Phosphorylase b kinase regulatory subunit alpha, skeletal muscle isoform (Phka1) in Rattus norvegicus [Q64649]

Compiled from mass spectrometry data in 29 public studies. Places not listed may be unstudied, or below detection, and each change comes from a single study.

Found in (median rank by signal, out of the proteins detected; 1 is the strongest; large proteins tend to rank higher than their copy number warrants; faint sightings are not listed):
  plantaris muscle; no. 260 of 1100 (1 study)
  skeletal muscle; no. 470 of 2600 (2 studies, 380 to 550)
  gastrocnemius muscle; no. 190 of 400 (1 study)
  muscle; no. 520 of 1400 (1 study)
  spinal cord; no. 1100 of 5500 (4 studies, 920 to 1500)
  left atrium; no. 1200 of 5600 (1 study)
  right atrium; no. 1200 of 5700 (1 study)
  right ventricle; no. 1500 of 5300 (1 study)
  left ventricle; no. 1500 of 5400 (1 study)
  INS-1E cells; no. 3000 of 10000 (1 study)
  neurointermediate lobe of pituitary; no. 2800 of 7400 (2 studies, 2300 to 3200)
  heart; no. 2800 of 6400 (3 studies, 2100 to 3100)
  hippocampus; no. 3000 of 6800 (4 studies, 1600 to 4400)
  frontal cortex; no. 3000 of 6700 (1 study)
  lateral septum; no. 2400 of 3800 (1 study)
  heart left ventricle; no. 2300 of 3600 (2 studies, 2000 to 2700)
  nucleus accumbens; no. 3200 of 5900 (2 studies, 2800 to 3500)
  liver; no. 3200 of 5600 (2 studies, 2700 to 3800)
  cerebellar white matter; no. 3200 of 4900 (1 study)
  cerebellum molecular layer; no. 3400 of 5100 (1 study)

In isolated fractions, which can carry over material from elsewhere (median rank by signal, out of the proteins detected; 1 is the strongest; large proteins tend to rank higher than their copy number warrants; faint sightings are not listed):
  brain, synaptic vesicles; no. 660 of 3200 (1 study)
  INS-1E cells, cytoplasm; no. 1500 of 6800 (1 study)

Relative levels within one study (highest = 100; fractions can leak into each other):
  skeletal muscle 100, liver 4, brain 3
  skeletal muscle 100, lung 5
  fractions of INS-1E cells: cytoplasm 100, whole 34, nucleus 10, membranes 6

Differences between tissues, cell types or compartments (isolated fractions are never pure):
  Rattus norvegicus INS-1E cells | cytoplasm vs total lysate | 2.2x higher (n=3)
  Rattus norvegicus INS-1E cells | membrane fraction vs total lysate | 6.4x lower (n=3)
  Rattus norvegicus INS-1E cells | nucleus vs total lysate | 3.7x lower (n=3)
  Rattus norvegicus | skeletal muscle vs liver, both fresh frozen | quantified only in muscle frozen (n=4)
  Rattus norvegicus | leg muscle vs kidney | quantified only in leg muscle (n=4)

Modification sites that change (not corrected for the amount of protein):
  S974 phosphorylation (Q64649): differentiated rat L6 myotubes | DNP vs untreated | 5.6x higher (n=4)
  S974 phosphorylation (Q64649): differentiated rat L6 myotubes | thapsigargin vs untreated | 2x higher (n=4)
  S983 phosphorylation (Q64649): differentiated rat L6 myotubes | DNP vs untreated | 2.5x higher (n=4)
  S987 phosphorylation (Q64649): differentiated rat L6 myotubes | DNP vs untreated | 3.3x higher (n=4)